# Dihydropteridine reductase (Dhpr), Drosophila melanogaster

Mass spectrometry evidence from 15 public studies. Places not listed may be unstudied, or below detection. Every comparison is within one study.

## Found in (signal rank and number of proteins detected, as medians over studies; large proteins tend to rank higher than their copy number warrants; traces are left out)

- prepupa: rank 190 of 6900 (1 study)
- larva: rank 330 of 5100 (2 studies, 320 to 340)
- head: rank 430 of 5300 (3 studies, 390 to 560)
- embryo: rank 380 of 1600 (1 study)
- S2R+ cells: rank 770 of 4200 (1 study)
- whole body: rank 920 of 3100 (3 studies, 570 to 1000)
- flight muscle: rank 800 of 2200 (1 study)
- S2 cells (Drosophila melanogaster with Cricket paralysis virus): rank 700 of 1400 (1 study)
- S2 cells: rank 710 of 1400 (1 study)
- midgut: rank 1000 of 2400 (1 study)
- testis: rank 1600 of 5700 (1 study)

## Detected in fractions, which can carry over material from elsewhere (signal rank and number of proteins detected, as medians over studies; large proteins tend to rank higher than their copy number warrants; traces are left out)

- L2-4 cells, cytoplasm: rank 410 of 3300 (1 study)
- L2-4 cells, membranes: rank 610 of 3900 (1 study)
- brain, mitochondria: rank 520 of 2000 (1 study)
- L2-4 cells, soluble nuclear extract: rank 910 of 3800 (1 study)
- L2-4 cells, chromatin: rank 920 of 3400 (1 study)